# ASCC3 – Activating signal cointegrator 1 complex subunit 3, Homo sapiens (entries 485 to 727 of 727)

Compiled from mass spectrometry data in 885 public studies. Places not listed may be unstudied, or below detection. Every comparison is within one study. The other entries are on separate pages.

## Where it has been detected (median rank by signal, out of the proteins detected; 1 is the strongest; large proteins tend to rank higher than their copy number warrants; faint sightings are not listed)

monocyte-derived macrophages: #3100 of 5700 (2 studies, 2600 to 3500)
glioblastoma stem cells: #2400 of 3400 (1 study)
coronary artery smooth muscle cells: #2500 of 3800 (1 study)
LOUCY cells: #2500 of 3600 (1 study)
stratum corneum: #2400 of 3500 (1 study)
AMO-1 cells: #3000 of 5300 (1 study)
induced regulatory T cells: #2400 of 3500 (1 study)
CD8+ CAR-T cells: #3300 of 6400 (1 study)
cortical organoids: #3000 of 5500 (2 studies, 2500 to 3600)
medulloblastoma: #3600 of 7700 (2 studies, 3400 to 3800)
activated CD4+ T cells: #2400 of 3400 (1 study)
ovarian carcinoma: #2800 of 4400 (1 study)
SK-MEL-147 cells: #3700 of 8000 (1 study)
pluripotent stem cell-derived neurons: #2700 of 4100 (1 study)
metastatic pancreatic ductal adenocarcinoma tumor: #3500 of 7000 (1 study)
medulloblastoma tumor: #3800 of 8300 (1 study)
colon: #2800 of 4400 (3 studies, 2100 to 3600)
pelvis bone marrow: #3100 of 5500 (1 study)
SK-HEP-1 cells: #2500 of 3600 (1 study)
lung adenocarcinoma cells: #3600 of 7100 (2 studies, 2300 to 4800)
H441 cells: #3700 of 7700 (2 studies, 3500 to 4000)
143B cells: #2900 of 4500 (1 study)
differentiated neural progenitor cells: #3300 of 5900 (1 study)
ovarian tumor: #3700 of 7300 (3 studies, 2700 to 4100)
RPTEC/TERT1 cells: #2700 of 4000 (1 study)
stem cell-derived islets: #3000 of 4700 (1 study)
prostate cancer organoids: #3600 of 7100 (1 study)
iPSC-derived macrophages: #3700 of 7200 (2 studies, 3400 to 4000)
HEL cells: #3200 of 5500 (1 study)
vertebra: #3300 of 5700 (1 study)
intestinal organoid monolayers (Homo sapiens with microbial community): #3500 of 6300 (1 study)
white matter: #3700 of 6900 (1 study)
thoracic aorta: #3600 of 6800 (1 study)
AML blasts: #3400 of 5800 (2 studies, 2900 to 3800)
KURAMOCHI cells: #3200 of 5100 (1 study)
AC16 cells: #3600 of 6500 (2 studies, 3400 to 3700)
AML cells: #3400 of 5800 (4 studies, 170 to 3900)
heart left ventricle: #3300 of 5500 (3 studies, 1600 to 3800)
ERα-CALUX cells: #3100 of 4700 (1 study)
microglia: #3800 of 7200 (1 study)
JeKo-1 cells: #3300 of 5500 (1 study)
prefrontal cortex: #4200 of 8500 (1 study)
lung tumor: #3700 of 6600 (3 studies, 2300 to 4300)
mammary xenograft tumor (Homo sapiens with Mus musculus): #4100 of 8100 (1 study)
Capan-2 cells: #3200 of 4900 (1 study)
myocardium: #3500 of 6000 (1 study)
A549-ACE2 cells (Homo sapiens with Severe acute respiratory syndrome-related coronavirus): #3400 of 5700 (1 study)
HMC3 cells: #4100 of 8100 (2 studies, 3700 to 4500)
iPSC-derived cortical neurons: #3400 of 5500 (2 studies, 2600 to 4200)
anterior lens capsule: #3400 of 5500 (1 study)
Huh7 xenograft tumor (Homo sapiens with Mus musculus): #3100 of 4400 (1 study)
pelvis: #3500 of 5400 (1 study)
iPSC-derived dopaminergic neurons: #4400 of 8800 (1 study)
CaOV3 cells: #3400 of 5000 (1 study)
mobilized peripheral blood CD34+ cells: #4400 of 8300 (1 study)
leukemic stem/progenitor cells: #4300 of 7800 (1 study)
SK-MEL-2 cells: #3900 of 6600 (1 study)
skin tumor: #3900 of 6500 (1 study)
OVSAHO cells: #3400 of 5000 (1 study)
jejunal enteroids: #4000 of 6700 (1 study)
kidney: #3900 of 6400 (1 study)
brain organoids (Homo sapiens with Oropouche virus): #3600 of 5200 (1 study)
OV81.2 cells: #4300 of 7200 (1 study)
choroid plexus organoids: #4000 of 6300 (1 study)
kidney tubulointerstitium: #4200 of 6800 (1 study)
telencephalic organoids: #4100 of 5900 (1 study)
PEO1 cells: #4200 of 6300 (1 study)
EBC-1 cells: #4500 of 7100 (1 study)
OV231 cells: #4700 of 7200 (1 study)

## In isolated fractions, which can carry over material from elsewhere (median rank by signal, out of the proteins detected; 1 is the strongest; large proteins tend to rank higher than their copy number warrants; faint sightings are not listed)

fibroblasts, organelles (Homo sapiens with Murine respirovirus): #140 of 6700 (1 study)
fibroblasts, organelles: #140 of 6700 (1 study)
RPE1 cells, chromatin: #260 of 4600 (1 study)
Huh7 cells, cytoplasm: #380 of 5700 (1 study)
metastatic melanoma tissue, extracellular vesicles: #450 of 6000 (1 study)
fibroblasts, nucleus (Homo sapiens with Murine respirovirus): #520 of 6600 (1 study)
fibroblasts, nucleus: #530 of 6600 (1 study)
fibroblasts, cytosol: #520 of 6100 (1 study)
fibroblasts, cytosol (Homo sapiens with Murine respirovirus): #530 of 5900 (1 study)
H1299 cells, nuclear inclusions: #420 of 3300 (1 study)
PNT2 cells, membranes: #400 of 3000 (1 study)
iPSC-derived cardiac fibroblast matrix, decellularized extracellular matrix: #600 of 5700 (1 study)
HEK293T cells, FUS droplets: #410 of 2400 (1 study)
HepG2 cells, mitochondria: #360 of 1700 (1 study)
HEK293 cells, polysome fractions 9-10: #480 of 2900 (1 study)
HEK293 cells, polysome fractions 11-20: #550 of 2300 (1 study)
Huh7 cells, nucleus: #800 of 4200 (1 study)
SK-BR-3 cells, membranes: #670 of 2500 (1 study)
HEK293T cells, REEP5-positive ER membrane vesicles: #860 of 3700 (1 study)
HEK293T cells, microsomes: #1200 of 6400 (1 study)
AMO-1 cells, cell surface: #860 of 3300 (1 study)
EBV B lymphoblastoid cells, cell surface: #800 of 2700 (1 study)
LAPC-4 cells, extracellular vesicles: #1200 of 5600 (1 study)
KE-37 cells, centrosomes: #880 of 3000 (1 study)
HEK293 cells, chromatin: #1100 of 4500 (1 study)
BLaER1 cells, chromatin: #1300 of 4800 (1 study)
HEK293 cells, mitochondria: #1300 of 4200 (1 study)
HEK293F cells, cytoplasm: #1500 of 5700 (1 study)
engineered vascular tissue, ECM-enriched extract (guanidine): #2000 of 7800 (1 study)
IMR-90 cells, insoluble fraction: #2000 of 7300 (1 study)

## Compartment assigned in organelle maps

nucleus: U2OS cells, MRC-5 cells, CFBE41o- cells

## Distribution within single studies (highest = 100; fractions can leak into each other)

hepatic stellate cells 100, liver sinusoidal endothelial cells 80, hepatocytes 40, Kupffer cells 21
EBV B lymphoblastoid cells cell surface 100, BV-173 cells cell surface 38, KOPN-8 cells cell surface 31, BEL-1 cells cell surface 30, down to SUP-B15 cells cell surface 21
OCI-AML2 cells 100, SET-2 cells 99, OCI-AML5 cells 94, PL-21 cells 93, down to U-937 cells 33
G-361 cells 100, SK-MEL-1 cells 98, A375 cells 97, RPMI-7951 cells 79, down to SH-4 cells 33
fractions of trophectoderm stem cells: nanovesicles 100, whole 45, extracellular vesicles 44
CAL-33 cells 100, HEK293T cells 73, SK-N-AS cells 72, Jurkat cells 35
HuH-6 cells 100, SNU-387 cells 84, HepG2 cells 78, Huh7 cells 62, down to SNU-182 cells 29
Jurkat cells 100, NCI-H1975 cells 97, MCF7 cells 85, A431 cells 84, down to SK-MEL-147 cells 49
HPAC cells 100, PANC-1 cells 78, SW1990 cells 70, MIA PaCa-2 cells 59, down to Panc 10.05 cells 27
Huh-6 cells 100, SNU-387 cells 83, HepG2 cells 78, Huh7 cells 62, down to SNU-182 cells 29
JHOC-5 cells 100, ES-2 cells 91, A2780 cells 87, SK-OV-3 cells 71, down to OVSAHO cells 40
NOMO-1 cells 100, K562 cells 93, MOLM-16 cells 40
fractions of HEK293T cells: microsomes 100, whole 99, SEC61b-positive ER membrane vesicles 51

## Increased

4 Gy ionizing radiation vs unirradiated, both control siRNA, in human A549 lung carcinoma cells: 1.8-fold (n=3)
EBV infection (2 days) vs uninfected, in primary B cells isolated from human peripheral blood and cultured: 1.5-fold (n=3)
EBV infection (4 days) vs uninfected, in primary B cells isolated from human peripheral blood and cultured: 1.6-fold (n=3)
EBV infection (7 days) vs uninfected, in primary B cells isolated from human peripheral blood and cultured: 1.5-fold (n=3)
EBV infection (14 days) vs uninfected, in primary B cells isolated from human peripheral blood and cultured: 1.4-fold (n=3)
EBV infection (28 days) vs uninfected, in primary B cells isolated from human peripheral blood and cultured: 1.5-fold (n=3)
SARS-CoV-2 infection (24 h) vs mock, in human Calu-3 cells: 1.3-fold (n=3)
development group (neonates and infants) vs children and adults, in brain microvessels isolated from post-mortem human cortex: 2.2-fold (n=10)
colon tumour vs non-tumour mucosa, in extracellular vesicles isolated from the interstitium of human colon tissue: 2.1-fold (n=10)
colorectal cancer tumor vs adjacent normal tissue, in colon tissue from colorectal cancer patients: 1.7-fold (n=45)
HNF4A SUMO consensus motif mutant (K365R, D367A) vs wild type, at day 9, in hepatic progenitor cells (day 9 of differentiation) derived from human embryonic stem cells: 1.7-fold (n=4)
IFNγ plus LPS (48 h) vs untreated, in macrophages differentiated from human induced pluripotent stem cells: 1.8-fold (n=3)
hepatocellular carcinoma tumor vs adjacent non-tumor tissue, in liver tissue from patients with hepatocellular carcinoma: 2.2-fold (n=124)
talazoparib (50 nM, 48 h) vs DMSO, in human MEL202 R625G-DEG (SF3B1 revertant, degron knock-in) uveal melanoma cells: 1.3-fold (n=2)
STAU1 knockdown vs control, in human RD embryonal rhabdomyosarcoma cells: 1.7-fold (n=3)
48 h after enzymatic dissociation vs undissociated monolayer, in human induced pluripotent stem cell-derived retinal pigment epithelium monolayers: 1.5-fold (n=3)
FT671 vs DMSO, undifferentiated, in human SH-SY5Y neuroblastoma cells: 1.8-fold (n=3)

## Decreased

22Rv1 prostate cancer cells vs benign RWPE-1 cells, both in MEM, in human 22Rv1 prostate cancer cells vs human RWPE-1 benign prostate epithelial cells: 1.6-fold (n=3)
CR-1-31-B (10 nM, 36 h) vs DMSO, in human A375 melanoma cells: 1.6-fold (n=4)
SARS-CoV-2 infection vs mock, in primary human brain astrocytes cultured from healthy cortical tissue: 1.5-fold (n=3)
HIV-1 and SARS-CoV-2 co-infection vs mock, in primary human brain astrocytes cultured from healthy cortical tissue: 1.7-fold (n=3)
24 h after induction vs uninduced, both DMSO vehicle, in chromatin fraction of human BLaER1 cells: 1.7-fold (n=3)
cortical organoids (IDMA medium) vs undifferentiated iPSCs, in 10-week cortical organoids differentiated from human induced pluripotent stem cells vs human induced pluripotent stem cells (UCLiOO017-A-1 line): 5.2-fold (n=3)
cortical organoids (BrainPhys medium) vs undifferentiated iPSCs, in 10-week cortical organoids differentiated from human induced pluripotent stem cells vs human induced pluripotent stem cells (UCLiOO017-A-1 line): 6.5-fold (n=3)
gefitinib-resistant HCC827/GR vs parental HCC827, in human HCC827 lung adenocarcinoma cells: 1.8-fold (n=3)
NDUFB10 knockout vs wild type, in human HEK293T cells: 1.7-fold (n=3)
ATP5PD knockout vs wild type, in human HEK293T cells: 2.3-fold (n=3)
narciclasine (24 h) vs DMSO, in human HMC3 microglial cells: 2-fold (n=3)
Torin2 (24 h) vs DMSO, in human HMC3 microglial cells: 1.7-fold (n=3)
day 7 vs day 0 of differentiation, in human imBMEP-A immortalized bone marrow erythroid progenitor cells: 4.1-fold (n=8)
DMAG-17 (3 days) vs untreated, in proliferative early-passage human IMR90 lung fibroblasts: 1.6-fold (n=3)
Ngn2-induced neurons (18 days) vs hiPSCs, in human hiPSC-derived Ngn2-induced neurons vs human hiPSCs: 1.8-fold (n=2)
day 60 vs day 5 of maturation, wild type, in human iPSC-derived cardiomyocytes: 4.6-fold (n=3)
day 28 of neuronal differentiation vs undifferentiated iPSCs, in human KOLF2.1J iPSCs differentiated into neurons in culture: 1.7-fold (n=5)
day 7 of differentiation vs day 0 iPSCs, in human Ff-I01 iPSCs differentiated into hepatocyte-like cells in 2D culture: 1.9-fold (n=3)
day 11 of differentiation vs day 0 iPSCs, in human Ff-I01 iPSCs differentiated into hepatocyte-like cells in 2D culture: 1.4-fold (n=3)
day 13 of differentiation vs day 0 iPSCs, in human Ff-I01 iPSCs differentiated into hepatocyte-like cells in 2D culture: 1.6-fold (n=3)
day 17 of differentiation vs day 0 iPSCs, in human Ff-I01 iPSCs differentiated into hepatocyte-like cells in 2D culture: 1.7-fold (n=2)
PMA vs untreated, in SNORD98-inactivated cells, in human K562 cells with SNORD98 gene inactivated: 1.6-fold (n=4)
PMA vs untreated, in SNORD91A-inactivated cells, in human K562 cells with SNORD91A gene inactivated: 1.5-fold (n=4)
differentiation day 2 (48 h) vs proliferating myoblasts (day -1), in immortalized human KM155C25 skeletal muscle satellite cells: 1.3-fold (n=3)
differentiation day 3 (72 h) vs proliferating myoblasts (day -1), in immortalized human KM155C25 skeletal muscle satellite cells: 1.3-fold (n=3)
co-culture with neural progenitor cells vs spheroids alone, in human MCF-7 breast cancer cells FACS-sorted from 3D spheroids: 1.3-fold (n=4)
100 nM crenolanib vs DMSO control, in extracellular vesicles secreted by human MOLM-14 acute myeloid leukemia cells: 2.1-fold (n=3)
10 nM crenolanib plus 50 nM HPI-1 vs DMSO control, in extracellular vesicles secreted by human MOLM-14 acute myeloid leukemia cells: 1.7-fold (n=3)
CTCF degradation by IAA (24 h) vs untreated, in human SEM B-cell acute lymphoblastic leukemia cells carrying an auxin-inducible degron on CTCF: 1.3-fold (n=3)
CTCF degradation by IAA (48 h) vs untreated, in human SEM B-cell acute lymphoblastic leukemia cells carrying an auxin-inducible degron on CTCF: 1.6-fold (n=3)
retinoic acid (7 days) vs vehicle, in human SH-SY5Y neuroblastoma cells: quantified only in vehicle 7 d (n=3)
H2O2 (60 min) vs untreated, in chromatin fraction of human U2OS cells: 1.6-fold (n=4)

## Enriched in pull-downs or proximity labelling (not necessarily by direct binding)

GFP-USP11(C318S) pull-down vs GFP alone, in anti-GFP pull-downs from human 293 cells: quantified only in USP11 C318S (n=3)
HA-EDEM2 pull-down vs empty vector pull-down, in anti-HA pull-downs from human A375 melanoma cells: 12-fold (n=3)
anti-SND1 pull-down vs IgG, SARS-CoV-2 infected cells, in co-immunoprecipitations from human A549-ACE2 cells: 2.3-fold (n=2)
LNA phosphorothioate SSO pull-down vs beads alone, in streptavidin bead pull-downs from lysates of differentiated human KM571 muscle cells: quantified only in LNA SSO (n=3)
2'MOE phosphorothioate SSO pull-down vs beads alone, in streptavidin bead pull-downs from lysates of differentiated human KM571 muscle cells: quantified only in 2'MOE SSO (n=3)
tcDNA phosphorothioate SSO pull-down vs beads alone, in streptavidin bead pull-downs from lysates of differentiated human KM571 muscle cells: quantified only in tcDNA SSO (n=3)
tcDNA TSB-C1 pull-down vs beads alone, in streptavidin bead pull-downs from lysates of differentiated human KM571 muscle cells: quantified only in tcDNA TSB-C1 (n=3)
tcDNA TSB-T3 pull-down vs beads alone, in streptavidin bead pull-downs from lysates of differentiated human KM571 muscle cells: quantified only in tcDNA TSB-T3 (n=3)
ADAR1 p110 wild-type bait vs GFP control bait, no interferon, in tagged-bait pull-downs from human Flp-In T-REx 293 cells: quantified only in p110 WT untreated (n=3)
ADAR1 p150 wild-type bait vs GFP control bait, no interferon, in tagged-bait pull-downs from human Flp-In T-REx 293 cells: quantified only in p150 WT untreated (n=2)
ADAR1 p150 EAA mutant bait vs GFP control bait, no interferon, in tagged-bait pull-downs from human Flp-In T-REx 293 cells: quantified only in p150 EAA untreated (n=3)
RNA1.2 sense probe vs antisense probe, in lncRNA RAP-MS pull-downs from human foreskin fibroblasts lytically infected with HCMV Toledo: quantified only in RNA1.2 sense (n=2)
RNA4.9 sense probe vs antisense probe, in lncRNA RAP-MS pull-downs from human foreskin fibroblasts lytically infected with HCMV Toledo: quantified only in RNA4.9 sense (n=2)
anti-FLAG (FLAG-TCF7L1) pull-down vs IgG control, in chromatin immunoprecipitates from doxycycline-induced human H9-TCF7L1 embryonic stem cells: 14-fold (n=3)
TurboID-PARP7 pull-down vs parental cells without TurboID, in streptavidin pull-downs of biotinylated proteins from human HAP1 cells: 58-fold (n=3)
BirA*-FLAG-HDLBP induced (doxycycline) vs uninduced, both with biotin, in streptavidin pull-downs of biotinylated proteins from human HEK293 Flp-In T-REx cells carrying BirA*-FLAG-HDLBP: quantified only in HDLBP BioID (n=2)
G74V FUBI-eS30-StHA pull-down vs HASt-GFP pull-down, in StrepTactin pull-downs from human HEK293 Flp-In T-REx cells: quantified only in G74V mutant (n=3)
RNPS1 C-terminal deletion-TurboID vs NLS-TurboID control, in streptavidin pull-downs of biotinylated proteins from human HEK293 Flp-In T-REx cells expressing FLAG-TurboID constructs: 10-fold (n=4)
RNPS1 RRM-TurboID vs NLS-TurboID control, in streptavidin pull-downs of biotinylated proteins from human HEK293 Flp-In T-REx cells expressing FLAG-TurboID constructs: 8.5-fold (n=4)
HA-miniTurboID-DPP9 S730A pull-down vs cells without bait, both with thapsigargin, in streptavidin pull-downs of biotinylated proteins from human HEK293 DPP9 knockout Flp-In T-REx cells: 10-fold (n=2)
anti-CCT3 IP vs mock IgG IP, cytoplasmic fraction, in pull-downs from the cytoplasmic fraction of DSP-crosslinked human HEK293-F cells: 2.4-fold (n=4)
TurboID-RNF10 (24 h) pull-down vs TurboID-eGFP (6 h induction) pull-down, in streptavidin pull-downs of biotinylated proteins from human HEK293 Flp-In cells expressing TurboID-RNF10 vs streptavidin pull-downs of biotinylated proteins from human HEK293 Flp-In cells expressing TurboID-eGFP: 2.5-fold (n=3)
wild-type eGFP-FUS co-IP vs FLAG-eGFP control co-IP, in anti-GFP co-IPs from human HEK293T cells expressing eGFP-tagged proteins: 36-fold (n=3)
P525L eGFP-FUS co-IP vs FLAG-eGFP control co-IP, in anti-GFP co-IPs from human HEK293T cells expressing eGFP-tagged proteins: 40-fold (n=3)
BirA*-LSD1 pull-down vs BirA*-NLS, in streptavidin pull-downs from human HEK293T cells transiently expressing BirA* fusion proteins: 2.8-fold (n=3)
BirA*-CoREST1 pull-down vs BirA*-NLS, in streptavidin pull-downs from human HEK293T cells transiently expressing BirA* fusion proteins: 2.7-fold (n=3)
APEX2-SEC12 vs APEX2 alone, in parental cells, in human 293T cells expressing APEX2 alone or APEX2-tagged ER exit site components: quantified only in PAR SEC12 (n=4)
APEX2-SEC13 vs APEX2 alone, in parental cells, in human 293T cells expressing APEX2 alone or APEX2-tagged ER exit site components: quantified only in PAR SEC13 (n=4)
APEX2-SEC23B vs APEX2 alone, in parental cells, in human 293T cells expressing APEX2 alone or APEX2-tagged ER exit site components: quantified only in PAR SEC23B (n=4)
APEX2-SEC24A vs APEX2 alone, in parental cells, in human 293T cells expressing APEX2 alone or APEX2-tagged ER exit site components: quantified only in PAR SEC24A (n=4)
TurboID::SQSTM1 pull-down vs TurboID alone, in streptavidin pull-downs of biotinylated proteins from human HEK-293T cells transduced with lentiviral constructs: 6.1-fold (n=4)
BioID1-LRRK2 pull-down vs BioID1 tag alone, in BioID1 streptavidin pull-downs from human HEK293T cells: 3.3-fold (n=8)
HA-PRRC2B long pull-down vs HA-mCherry control, in anti-HA pull-downs from human HEK293T cells transiently expressing HA-tagged proteins: 56-fold (n=4)
GFP-WDFY2 pull-down vs GFP alone, in GFP-Trap pull-downs from human hTERT-RPE1 cells stably expressing GFP-WDFY2 vs GFP-Trap pull-downs from human hTERT-RPE1 cells stably expressing GFP: quantified only in GFP-WDFY2 (n=3)
EV RNA-tagged pull-down vs control, 3 h co-incubation, in RNA-binding protein pull-downs from human Jurkat T cells co-incubated with EVs from RBE cells: 3.8-fold (n=3)
EV RNA-tagged pull-down vs control, 5 h co-incubation, in RNA-binding protein pull-downs from human Jurkat T cells co-incubated with EVs from RBE cells: 4.5-fold (n=3)
IFNAR1-TurboID vs Lyn11-GFP-TurboID, both with IFN-α2 for 20 min, in streptavidin pull-downs of biotinylated proteins from human MRC-5/hTERT lung fibroblasts expressing TurboID fusions: 2.3-fold (n=3)
IFNAR1-TurboID vs Lyn11-GFP-TurboID, both with IFN-α2 for 60 min, in streptavidin pull-downs of biotinylated proteins from human MRC-5/hTERT lung fibroblasts expressing TurboID fusions: 2.3-fold (n=3)
IFNAR2-TurboID vs Lyn11-GFP-TurboID, no IFN-α2, in streptavidin pull-downs of biotinylated proteins from human MRC-5/hTERT lung fibroblasts expressing TurboID fusions: 8.7-fold (n=3)
IFNAR2-TurboID vs Lyn11-GFP-TurboID, both with IFN-α2 for 20 min, in streptavidin pull-downs of biotinylated proteins from human MRC-5/hTERT lung fibroblasts expressing TurboID fusions: 12-fold (n=3)
IFNAR2-TurboID vs Lyn11-GFP-TurboID, both with IFN-α2 for 60 min, in streptavidin pull-downs of biotinylated proteins from human MRC-5/hTERT lung fibroblasts expressing TurboID fusions: 9-fold (n=3)
TMEM9B-AS1 RNA pull-down vs negative control RNA pull-down, in RNA pull-downs from differentiated primary human skeletal muscle myotubes: quantified only in TMEM9B-AS1 RNA (n=3)
BirA-KINDLIN3 vs wild type, both with biotin, in streptavidin pull-downs from human NB4 promyelocytic leukemia cells differentiated with ATRA for 7 days: 23-fold (n=3)
BirA-KINDLIN3 vs wild type, both without added biotin, in streptavidin pull-downs from human NB4 promyelocytic leukemia cells differentiated with ATRA for 7 days: 2.8-fold (n=3)
TurboID-TRIM52 pull-down vs TurboID-EGFP pull-down, both untreated, in streptavidin pull-downs of biotinylated proteins from human RKO cells expressing TurboID-TRIM52 vs streptavidin pull-downs of biotinylated proteins from human RKO cells expressing TurboID-EGFP: 2.4-fold (n=3)
TurboID-CSN5 with biotin vs without biotin, in streptavidin pull-downs from human RPMI8226 cells expressing TurboID-CSN5: 2.7-fold (n=3)
APEX2-CCNF biotinylation with biotin-phenol vs without biotin-phenol, in streptavidin pull-downs from human SH-SY5Y cells stably expressing myc-APEX2-CCNF: quantified only in with biotin-phenol (n=3)
CDK11 pull-down vs rabbit IgG, DMSO-treated cells, in pull-downs from nuclear and chromatin lysates of human THP-1 cells: quantified only in CDK11 DMSO (n=3)
CDK11 pull-down vs rabbit IgG, OTS964-treated cells, in pull-downs from nuclear and chromatin lysates of human THP-1 cells: quantified only in CDK11 OTS964 (n=3)
MX2-TurboID fusion vs TurboID released from MX2 (T2A control), no interferon, in streptavidin pull-downs of biotinylated proteins from human U87-MG cells expressing doxycycline-induced MX2 constructs with TurboID: 3.3-fold (n=4)
MX2-TurboID fusion vs TurboID released from MX2 (T2A control), both infected with HSV-1, in streptavidin pull-downs of biotinylated proteins from human U87-MG cells expressing doxycycline-induced MX2 constructs with TurboID: 3.4-fold (n=4)
surface-biotinylated capture vs control capture, normoxia, in streptavidin pull-downs from human U87MG glioma cells: 6.8-fold (n=3)
endocytosed biotinylated capture vs control capture, normoxia, in streptavidin pull-downs from human U87MG glioma cells: 4.8-fold (n=3)

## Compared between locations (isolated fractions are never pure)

nucleus vs cytosol, resting cells, in Homo sapiens CD4+ T cells: 2.7-fold lower (n=3)
membrane/organelle fraction vs cytosol, resting cells, in Homo sapiens CD4+ T cells: 2.3-fold lower (n=3)
nuclear vs cytoplasmic fraction, mock-infected, in Homo sapiens foreskin fibroblasts: 2.1-fold lower (n=3)
immortalized HCMEC/D3 cells vs primary HBMVEC, in Homo sapiens: 1.6-fold lower (n=3)
HCT116 vs HCT15 cells, both with BSA vehicle, in Homo sapiens: 1.6-fold higher (n=6)
nuclear fraction vs cytoplasmic fraction, in Homo sapiens HEK293F cells: 1.9-fold lower (n=4)
hepatic stellate cells vs hepatocytes, in Homo sapiens: 2.6-fold higher (n=3)
HepG2 cells vs PH5CH hepatocytes, in Homo sapiens: 1.7-fold higher (n=3)
liver sinusoidal endothelial cells vs hepatocytes, in Homo sapiens: 2-fold higher (n=3)
nucleus vs whole cell input, in human neural stem cells: 2-fold higher (n=4)
nucleus vs cytosol, in human neural stem cells: 1.9-fold higher (n=4)

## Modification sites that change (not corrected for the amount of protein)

K197 ubiquitination (diGly remnant on lysine) (Q8N3C0): CCNF knockout vs wild type, in human SH-SY5Y cells: 1.7-fold lower (n=4)
K213 ubiquitination (diGly remnant on lysine) (Q8N3C0): CCNF knockout vs wild type, in human SH-SY5Y cells: 2.1-fold lower (n=4)
K436 acetylation (Q8N3C0): KANSL2 knockout vs wild type, in human JJN3 multiple myeloma cells: 1.6-fold lower (n=4)
S193 phosphorylation (Q8N3C0): 30 min anti-IgM stimulation vs unstimulated, both with DMSO solvent, in human BL-2 Burkitt lymphoma cells: 6.5-fold higher (n=2)
S2193 phosphorylation (Q8N3C0): DYRK1A(WT)-SFB overexpression vs parental, in human RPE-1 retinal pigment epithelial cells: 1.4-fold higher (n=4)
S2193 phosphorylation (Q8N3C0): kinase-dead DYRK1A(K188R)-SFB vs wild-type DYRK1A-SFB overexpression, in human RPE-1 retinal pigment epithelial cells: 1.7-fold lower (n=4)
S2195 phosphorylation (Q8N3C0): 10% serum (10 min) vs untreated, in human cardiac myocytes (HCM) in culture: 1.8-fold lower (n=4)
S2195 phosphorylation (Q8N3C0): 10% serum (10 min) vs untreated, in human DLD-1 cells: 1.6-fold lower (n=4)
S2195 phosphorylation (Q8N3C0): 10% serum (10 min) vs untreated, in human HaCaT cells: 1.5-fold lower (n=4)
S2195 phosphorylation (Q8N3C0): 10% serum (10 min) vs untreated, in human MIA PaCa-2 cells: 1.5-fold lower (n=4)
S2195 phosphorylation (Q8N3C0): 10% serum (10 min) vs untreated, in human ML-1 cells: 1.9-fold lower (n=4)
S2195 phosphorylation (Q8N3C0): 4 days vs 0 min of differentiation, in human pluripotent stem cells differentiating into cerebral organoids: 1.6-fold lower (n=4)
S2195 phosphorylation (Q8N3C0): 8 days vs 0 min of differentiation, in human pluripotent stem cells differentiating into cerebral organoids: 1.5-fold lower (n=4)
S298 phosphorylation (Q8N3C0): 10% serum (10 min) vs untreated, in human HaCaT cells: 31-fold higher (n=4)
T1426 phosphorylation (Q8N3C0): additional 10% serum (10 min) vs untreated, in human SU-DHL-4 cells: 2.9-fold lower (n=4)
T2197 phosphorylation (Q8N3C0): 4 days vs 0 min of differentiation, in human pluripotent stem cells differentiating into cerebral organoids: 1.7-fold lower (n=4)
T2197 phosphorylation (Q8N3C0): 8 days vs 0 min of differentiation, in human pluripotent stem cells differentiating into cerebral organoids: 1.8-fold lower (n=4)